## PF3D7_0308000 – DNA polymerase delta small subunit, putative in Plasmodium falciparum

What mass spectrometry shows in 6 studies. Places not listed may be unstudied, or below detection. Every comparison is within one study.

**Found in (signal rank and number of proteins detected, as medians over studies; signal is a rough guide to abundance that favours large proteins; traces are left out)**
stage V gametocytes | no. 280 of 2300 (1 study)
gametocytes | no. 1600 of 4300 (1 study)
cultured cells | no. 1500 of 3800 (2 studies, 1200 to 1800)
asexual blood stage (Plasmodium falciparum with Homo sapiens) | no. 1900 of 5900 (1 study)
cultured cells (Plasmodium falciparum with Homo sapiens) | no. 1400 of 2500 (1 study)

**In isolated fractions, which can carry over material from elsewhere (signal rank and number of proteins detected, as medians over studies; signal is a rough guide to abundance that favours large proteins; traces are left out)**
gametocytes, 45-60% sucrose fraction | no. 520 of 1700 (1 study)

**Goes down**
GID1 knockout vs wild type — Plasmodium falciparum parasites in cultured human red blood cells, whole cell lysate — 1.5x (n=5)
GID2 knockout vs wild type — Plasmodium falciparum parasites in cultured human red blood cells, whole cell lysate — 1.7x (n=5)
DPL deletion vs wild type, day 12 — Plasmodium falciparum IGP2 gametocytes in cultured human red blood cells — 1.9x (n=4)